## Chlamydomonas reinhardtii DUF7148 domain-containing protein (CHLRE_03g189350v5)

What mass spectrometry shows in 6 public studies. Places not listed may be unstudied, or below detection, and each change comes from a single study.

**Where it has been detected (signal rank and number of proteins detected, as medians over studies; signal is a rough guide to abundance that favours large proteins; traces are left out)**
• cultured cells | no. 2400 of 3600 (5 studies, 560 to 2900)

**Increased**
• very low CO2 (24 h) vs high CO2, in wild type [Chlamydomonas reinhardtii CC-4349 cells grown photoautotrophically]: 2.8-fold (n=6)
• very low CO2 (24 h) vs high CO2, in CP12 deletion mutant [Chlamydomonas reinhardtii CC-4349 cells grown photoautotrophically]: 2.8-fold (n=6)

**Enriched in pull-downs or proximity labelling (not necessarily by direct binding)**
• uL5c-HA pull-down vs untagged control, both at 25 °C [anti-HA pull-downs of plastid ribosomes (uL5c-HA) from Chlamydomonas reinhardtii CC-1690 cells vs anti-HA pull-downs from Chlamydomonas reinhardtii CC-1690 cells without HA-tagged protein]: quantified only in L5-HA 25C (n=3)
• uL5c-HA pull-down vs untagged control, both after 15 min at 40 °C [anti-HA pull-downs of plastid ribosomes (uL5c-HA) from Chlamydomonas reinhardtii CC-1690 cells vs anti-HA pull-downs from Chlamydomonas reinhardtii CC-1690 cells without HA-tagged protein]: quantified only in L5-HA 15 min heat (n=3)